## Olfml2a, Olfactomedin-like protein 2A, Mus musculus [Q8BHP7]

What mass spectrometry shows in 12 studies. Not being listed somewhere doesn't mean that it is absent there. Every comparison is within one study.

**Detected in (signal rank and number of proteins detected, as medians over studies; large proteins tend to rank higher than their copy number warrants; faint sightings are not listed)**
  cerebrospinal fluid  no. 860 of 1900 (3 studies, 780 to 1200)
  blood plasma  no. 1100 of 2400 (1 study)
  thoracic aorta  no. 4700 of 7900 (1 study)
  blood myeloid cells  no. 4200 of 6000 (1 study)
  lung  no. 5700 of 8800 (2 studies, 5200 to 6300)

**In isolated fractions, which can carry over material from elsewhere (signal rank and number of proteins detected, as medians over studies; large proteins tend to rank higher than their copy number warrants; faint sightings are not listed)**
  reprogrammed hepatocytes, culture medium  no. 460 of 1700 (1 study)
  brain microvessels, microvascular fragments  no. 2700 of 9100 (1 study)

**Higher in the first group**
  whole aorta of Srf-floxed mice treated with tamoxifen; smooth muscle Srf knockout vs Cre-negative control: 1.5x (n=6)
  whole aorta of Srf-floxed mice treated with tamoxifen; smooth muscle Srf knockout vs Cre-negative control, both infused with angiotensin II: 2x (n=6)
  membrane fraction of bone marrow cells from INR leukemic mice co-cultured with bone marrow endothelial cells; Compound 27 Elovl1 inhibitor (7 days) vs vehicle: 1.8x (n=3)
  spleen of C57BL/6J mice; 4 weeks vs 1 week of age: 2.9x (n=10)

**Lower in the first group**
  whole aorta of Srf-floxed mice treated with tamoxifen; angiotensin II infusion vs no angiotensin II, in control mice: 2x (n=6)